Title: Rattus norvegicus Mcemp1 Mast cell-expressed membrane protein 1

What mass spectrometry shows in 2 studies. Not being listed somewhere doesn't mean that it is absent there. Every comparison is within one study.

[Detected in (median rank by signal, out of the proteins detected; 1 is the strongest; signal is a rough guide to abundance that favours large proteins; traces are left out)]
* NR8383 cells: no. 1500 of 6000 (1 study)

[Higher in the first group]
* 3 h after oleic acid vs before treatment, in lung tissue of rats: 4-fold (n=3)
* 6 h after oleic acid vs before treatment, in lung tissue of rats: 3.5-fold (n=3)